D-isomer specific 2-hydroxyacid dehydrogenase-protein, putative (Tc00.1047053506263.10), Trypanosoma cruzi

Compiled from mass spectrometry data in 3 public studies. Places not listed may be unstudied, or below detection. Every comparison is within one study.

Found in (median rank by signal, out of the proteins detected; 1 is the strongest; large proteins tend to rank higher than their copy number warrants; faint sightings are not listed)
* epimastigotes; #140 of 7500 (1 study)
* trypomastigotes; #290 of 3400 (1 study)
* cultured cells; #280 of 2600 (2 studies, 110 to 460)
* amastigotes; #690 of 4700 (1 study)

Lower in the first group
* amastigote vs epimastigote stage [Trypanosoma cruzi CL Brener parasites]: 6.6-fold (n=8)
* metacyclic trypomastigotes vs epimastigotes [Trypanosoma cruzi Sylvio X10 metacyclic trypomastigotes purified from culture vs Trypanosoma cruzi Sylvio X10 epimastigotes from axenic culture]: 2.6-fold (n=4)
* amastigotes vs epimastigotes [Trypanosoma cruzi Sylvio X10 amastigotes purified from infected H9-C2 cardiomyocyte cultures vs Trypanosoma cruzi Sylvio X10 epimastigotes from axenic culture]: 15-fold (n=4)